# COMT (catechol O-methyltransferase) in Equus caballus

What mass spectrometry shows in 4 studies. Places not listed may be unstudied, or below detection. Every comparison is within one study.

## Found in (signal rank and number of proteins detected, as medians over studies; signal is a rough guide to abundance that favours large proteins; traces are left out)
left atrium	#800 of 3100 (3 studies, 380 to 1400)
right atrium	#900 of 3900 (2 studies, 420 to 1400)
left ventricle	#960 of 3600 (2 studies, 470 to 1400)
right ventricle	#1400 of 4600 (1 study)
common digital extensor tendon	#1600 of 3800 (1 study)
superficial digital flexor tendon	#2300 of 4600 (1 study)
deep digital flexor tendon	#2500 of 3900 (1 study)

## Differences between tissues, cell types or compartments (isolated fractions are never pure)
deep digital flexor tendon vs common digital extensor tendon — Equus caballus — 1.8-fold lower (n=19)
superficial digital flexor tendon vs common digital extensor tendon — Equus caballus — 1.7-fold lower (n=19)